**Ncam1 Neural cell adhesion molecule 1, Mus musculus (entries 1 to 213 of 426)**

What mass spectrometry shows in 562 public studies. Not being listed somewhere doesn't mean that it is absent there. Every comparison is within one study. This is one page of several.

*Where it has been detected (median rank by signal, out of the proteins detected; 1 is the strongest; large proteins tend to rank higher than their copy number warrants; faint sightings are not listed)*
- cultured hippocampal neurons  no. 17 of 4400 (1 study)
- cortico-hippocampal neurons  no. 31 of 3800 (1 study)
- primary neurons  no. 42 of 5000 (2 studies, 35 to 48)
- ventral tegmental area  no. 36 of 3200 (1 study)
- mixed forebrain culture  no. 38 of 3300 (1 study)
- cortical neurons (Mus musculus with West Nile virus)  no. 48 of 4800 (1 study)
- medial prefrontal cortex  no. 34 of 2400 (1 study)
- prefrontal cortex  no. 54 of 5600 (4 studies, 26 to 840)
- cortical neurons  no. 53 of 5200 (8 studies, middle half 41 to 65)
- neural retina  no. 71 of 6200 (2 studies, 41 to 100)
- thalamus  no. 69 of 5200 (2 studies, 42 to 96)
- hippocampal neurons  no. 83 of 7300 (2 studies, 78 to 88)
- hippocampal graft (Homo sapiens with Mus musculus)  no. 98 of 7600 (1 study)
- retina  no. 62 of 3000 (16 studies, middle half 39 to 92)
- hypothalamus  no. 77 of 3900 (9 studies, middle half 55 to 100)
- cerebral cortex  no. 82 of 4400 (16 studies, middle half 57 to 100)
- hippocampus  no. 94 of 4100 (49 studies, middle half 65 to 170)
- cerebrospinal fluid  no. 46 of 900 (8 studies, middle half 42 to 53)
- striatum  no. 110 of 4700 (11 studies, middle half 77 to 160)
- brainstem  no. 120 of 5000 (2 studies, 80 to 150)
- hippocampal slice culture  no. 69 of 1800 (1 study)
- brain  no. 120 of 4400 (47 studies, middle half 54 to 160)
- embryo head  no. 150 of 7400 (1 study)
- frontal cortex  no. 130 of 4200 (3 studies, 28 to 390)
- medial forebrain bundle  no. 75 of 1500 (1 study)
- corpus callosum  no. 140 of 5100 (2 studies, 130 to 150)
- nucleus accumbens  no. 82 of 1700 (4 studies, 32 to 100)
- cortex  no. 100 of 2500 (5 studies, 54 to 260)
- spinal cord  no. 120 of 3300 (6 studies, 87 to 370)
- suprachiasmatic nucleus  no. 84 of 1500 (1 study)
- ventral mesencephalon  no. 87 of 1500 (1 study)
- cerebellum  no. 140 of 3400 (13 studies, middle half 87 to 170)
- motor cortex  no. 120 of 2100 (1 study)
- lung fibroblasts  no. 230 of 7100 (1 study)
- olfactory bulb  no. 190 of 4800 (2 studies, 13 to 370)
- embryonic cerebral cortex  no. 220 of 6200 (2 studies, 200 to 250)
- caudate putamen  no. 120 of 1500 (1 study)
- dentate gyrus  no. 200 of 3800 (2 studies, 140 to 260)
- cortical cultures (Mus musculus with Human alphaherpesvirus 1)  no. 270 of 4100 (1 study)
- circle of Willis  no. 260 of 4000 (1 study)
- KP-1 cells  no. 270 of 3600 (1 study)
- dorsal root ganglion  no. 400 of 7900 (3 studies, 90 to 530)
- pericytes  no. 340 of 5000 (1 study)
- forebrain  no. 340 of 4700 (2 studies, 78 to 600)
- cortical astrocytes  no. 310 of 3900 (2 studies, 230 to 400)
- skin fibroblasts  no. 380 of 5400 (1 study)
- Purkinje cells  no. 280 of 2600 (1 study)
- cerebral microvessels  no. 260 of 2300 (1 study)
- somites  no. 470 of 7500 (1 study)
- spinal cord neural stem cells  no. 420 of 5400 (1 study)
- posterior presomitic mesoderm  no. 500 of 7400 (1 study)
- dentate gyrus granule cell layer  no. 360 of 3700 (1 study)
- aorta  no. 400 of 4000 (4 studies, 200 to 730)
- brain interstitial fluid  no. 150 of 510 (1 study)
- primary myoblasts  no. 470 of 5000 (2 studies, 290 to 650)
- tail tendon  no. 320 of 2300 (1 study)
- anterior presomitic mesoderm  no. 590 of 7500 (1 study)
- cortical cultures  no. 360 of 2700 (2 studies, 230 to 480)
- cardiac outflow tract  no. 560 of 6200 (1 study)
- hippocampal CA pyramidal cell layer  no. 450 of 3800 (1 study)
- inhibitory forebrain neurons  no. 450 of 3800 (1 study)
- iKras PDAC cells  no. 530 of 5100 (1 study)
- MH22a cells  no. 610 of 6300 (1 study)
- aortic root  no. 390 of 2400 (1 study)
- superior mesenteric artery  no. 390 of 2400 (1 study)
- thoracic aorta  no. 710 of 7900 (1 study)
- midbrain  no. 580 of 5100 (1 study)
- C2C12 myotubes  no. 500 of 3700 (4 studies, 190 to 930)
- KPK cells  no. 520 of 3700 (1 study)
- blood serum  no. 250 of 840 (3 studies, 130 to 400)
- neuroblastoma tumor  no. 780 of 8200 (2 studies, 560 to 1000)
- ascites  no. 330 of 1500 (2 studies, 250 to 420)
- Pfa1 cells  no. 580 of 4100 (1 study)
- intestinal smooth muscle  no. 280 of 960 (1 study)
- aortic arch  no. 400 of 1900 (2 studies, 390 to 410)
- spinal cord stem cell cultures  no. 650 of 4900 (1 study)
- cornea  no. 330 of 1100 (1 study)
- blood plasma  no. 290 of 800 (12 studies, middle half 200 to 360)
- GT1-7 cells  no. 620 of 3700 (1 study)
- intestine  no. 900 of 7600 (3 studies, 760 to 1900)
- nucleus pulposus  no. 680 of 4300 (1 study)
- sciatic nerve  no. 850 of 6400 (5 studies, 190 to 1200)
- muscle stem cells  no. 820 of 5900 (2 studies, 570 to 1100)
- lens  no. 590 of 3100 (2 studies, 300 to 880)
- neural stem cells  no. 680 of 3700 (4 studies, 330 to 1100)
- intestinal crypt (Paneth cell-enriched)  no. 350 of 1000 (1 study)
- NSC-34 cells  no. 930 of 6300 (1 study)
- TtT/GF cells  no. 520 of 2000 (1 study)
- forebrain excitatory neurons  no. 830 of 4700 (1 study)
- Pfa1 embryonic fibroblasts  no. 540 of 1900 (1 study)
- fibroblasts  no. 980 of 6400 (2 studies, 310 to 1700)
- CLU177 cells  no. 800 of 4100 (1 study)
- neocortex  no. 910 of 5100 (1 study)
- NIH-3T3 cells  no. 920 of 5300 (6 studies, 540 to 2100)
- neural progenitor cells  no. 880 of 4600 (2 studies, 420 to 1300)
- Neuro-2a cells  no. 940 of 5200 (4 studies, 300 to 2300)
- diaphragm  no. 1000 of 6100 (1 study)
- C2C12 cells  no. 1100 of 7200 (1 study)
- skin  no. 1100 of 5500 (2 studies, 300 to 1900)
- 3T3-L1 adipocytes  no. 810 of 3000 (1 study)
- tenocytes  no. 1200 of 6200 (1 study)
- embryonic fibroblasts  no. 1200 of 6400 (22 studies, middle half 670 to 1600)
- jejunum  no. 1400 of 7600 (2 studies, 1200 to 1600)
- gastruloids  no. 1000 of 4400 (1 study)
- large intestine  no. 1400 of 7300 (1 study)
- EpH4 cells  no. 680 of 1800 (1 study)
- back skin dermis  no. 710 of 1900 (1 study)
- back skin  no. 1000 of 3600 (1 study)
- lung tumor  no. 1200 of 5000 (2 studies, 300 to 2100)
- peritoneal mast cells  no. 1200 of 4700 (1 study)
- synovial fluid  no. 790 of 2000 (1 study)
- MIN6 cells  no. 1300 of 5600 (2 studies, 1100 to 1600)
- granulosa cells  no. 1000 of 3200 (1 study)
- AML cells  no. 1400 of 5600 (1 study)
- pancreatic cancer cells  no. 1600 of 7100 (1 study)
- heart left ventricle  no. 1000 of 2900 (5 studies, 860 to 2500)
- pluripotent stem cells  no. 1600 of 7000 (1 study)
- calvarial osteoblasts  no. 1300 of 4800 (1 study)
- astrocytes  no. 1600 of 6800 (2 studies, 1000 to 2100)
- bone marrow neutrophils  no. 1200 of 4000 (3 studies, 670 to 1700)
- podocytes  no. 1400 of 5500 (2 studies, 850 to 2000)
- lens fiber cells  no. 940 of 2300 (1 study)
- lymph node fibroblastic reticular cells  no. 1000 of 2800 (1 study)
- cochlea  no. 780 of 1500 (1 study)
- small cell lung cancer cells  no. 1500 of 5700 (1 study)
- stomach  no. 1800 of 7700 (3 studies, 690 to 2800)
- skeletal muscle  no. 1500 of 5200 (4 studies, 990 to 3700)
- ear dermis  no. 930 of 2000 (1 study)
- bronchoalveolar lavage fluid  no. 760 of 1300 (2 studies, 480 to 1000)
- cortical projection neurons  no. 810 of 1400 (1 study)
- blood progenitor cells  no. 2000 of 8300 (1 study)
- pulmonary artery smooth muscle cells  no. 1000 of 2200 (1 study)
- calvaria  no. 1600 of 4600 (1 study)
- right atrium  no. 1700 of 5500 (2 studies, 1300 to 2200)
- glomerulus  no. 1900 of 6100 (3 studies, 1700 to 2000)
- forepaw  no. 1400 of 3500 (1 study)
- MEF cells  no. 1700 of 5100 (1 study)
- head  no. 1800 of 5800 (1 study)
- lineage-negative bone marrow cells  no. 1500 of 4000 (1 study)
- pancreatic islets  no. 1900 of 5700 (6 studies, 510 to 2800)
- B16 cells  no. 1900 of 5600 (1 study)
- kidney  no. 2000 of 6300 (6 studies, 680 to 4500)
- NCU10K cells  no. 1600 of 3600 (1 study)
- urine  no. 1200 of 2000 (1 study)
- bone marrow  no. 1800 of 4400 (4 studies, 1000 to 3600)
- cortical GFP-negative cells  no. 1800 of 4700 (1 study)
- MPC3 cells  no. 1300 of 2500 (1 study)
- left atrium  no. 2000 of 5300 (2 studies, 1300 to 2700)
- CGR8 cells  no. 2200 of 6000 (1 study)
- colon  no. 1700 of 3700 (10 studies, middle half 1500 to 1900)
- colon (Mus musculus with Citrobacter rodentium)  no. 1900 of 4700 (1 study)
- forearm bone  no. 2300 of 6400 (1 study)
- heart  no. 1900 of 4700 (18 studies, middle half 1200 to 2700)
- cecal submucosal edema  no. 1300 of 2100 (1 study)
- ileum  no. 1800 of 3800 (2 studies, 1100 to 2500)
- proximal colon  no. 2200 of 5900 (1 study)
- femur  no. 2300 of 6200 (1 study)
- small intestine  no. 2300 of 6000 (2 studies, 1800 to 2800)
- B16-F10 cells  no. 2600 of 7400 (1 study)
- ovary  no. 2500 of 6900 (2 studies, 2200 to 2800)
- tendon  no. 1800 of 3600 (1 study)
- pancreatic epithelial cells  no. 2200 of 5400 (1 study)
- kidney glomerulus  no. 2900 of 8800 (1 study)
- muscle  no. 1800 of 3500 (1 study)
- muscle-tendon junction  no. 1800 of 3400 (1 study)
- pelvis  no. 2400 of 6100 (1 study)
- soleus muscle  no. 2200 of 4900 (4 studies, 1300 to 3000)
- AML12 cells  no. 2400 of 5600 (2 studies)
- sperm  no. 2100 of 4200 (3 studies, 1100 to 2600)
- distal colon  no. 2500 of 6000 (1 study)
- microglia  no. 2600 of 6300 (5 studies, 1800 to 3300)
- right ventricle  no. 2300 of 4900 (2 studies, 1800 to 2800)
- reprogrammed hepatocytes  no. 2200 of 3800 (1 study)
- lung adenocarcinoma cells  no. 2700 of 5500 (1 study)
- pancreatic ductal adenocarcinoma xenograft (Homo sapiens with Mus musculus)  no. 1900 of 2800 (1 study)
- brain endothelial cells  no. 2800 of 5800 (2 studies)
- subcutaneous adipose tissue  no. 3600 of 8700 (1 study)
- subcutaneous white adipose tissue  no. 3200 of 7100 (2 studies, 3000 to 3400)
- kidney medullary cells  no. 2500 of 4200 (1 study)
- embryonic stem cells  no. 3000 of 5500 (16 studies, middle half 2200 to 3500)
- cardiomyocytes  no. 2900 of 5500 (1 study)
- cancer-associated fibroblasts  no. 3000 of 5500 (1 study)
- glomeruli  no. 4000 of 9700 (1 study)
- brown adipose tissue  no. 2800 of 4700 (7 studies, 1000 to 3200)
- paw skin  no. 3400 of 6900 (2 studies, 3400 to 3500)
- cultured microglia  no. 3600 of 7000 (1 study)
- spinal cord macrophages  no. 3900 of 8400 (1 study)
- bone marrow inflammatory monocytes  no. 3500 of 6700 (1 study)
- epididymal white adipose tissue  no. 3400 of 5900 (2 studies, 1800 to 5000)
- spleen  no. 4100 of 7800 (8 studies, middle half 3400 to 4700)
- lung  no. 4300 of 8500 (4 studies, 4300 to 5800)
- peritoneal exudate cells  no. 3200 of 4700 (1 study)
- adipose tissue  no. 3800 of 6500 (1 study)
- embryo  no. 3700 of 5700 (1 study)
- mast cells  no. 4100 of 6600 (1 study)
- mammary xenograft tumor (Homo sapiens with Mus musculus)  no. 4600 of 8100 (1 study)
- mini-oocytes  no. 4000 of 6000 (1 study)
- gonadal adipose tissue  no. 4300 of 6400 (1 study)
- visceral adipose tissue  no. 5000 of 8700 (1 study)
- pancreas  no. 5500 of 7900 (1 study)

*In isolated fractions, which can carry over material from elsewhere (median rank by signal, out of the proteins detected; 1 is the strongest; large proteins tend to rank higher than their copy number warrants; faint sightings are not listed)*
- embryonic stem cells, cell surface  no. 4 of 1000 (1 study)
- hippocampus, autophagic vesicles  no. 9 of 1800 (1 study)
- brain, membranes  no. 17 of 3900 (3 studies, 17 to 100)
- forebrain, integral membranes  no. 14 of 1900 (1 study)
- cerebral cortex, synaptic membranes  no. 11 of 1100 (1 study)
- brain, synaptic vesicles  no. 19 of 3100 (1 study)
- embryonic fibroblasts, cell surface  no. 10 of 570 (1 study)
- pancreatic cancer cells, cell surface  no. 11 of 590 (1 study)
- brain, RNA-bound proteins (XRNAX)  no. 12 of 670 (1 study)
- cortical neurons, axons  no. 17 of 1100 (1 study)
- spinal cord, insoluble fraction  no. 33 of 3800 (1 study)
- retina outer nuclear layer, outer nuclear layer  no. 32 of 3200 (1 study)
- cerebral cortex, synaptosomes  no. 40 of 4800 (3 studies, 20 to 120)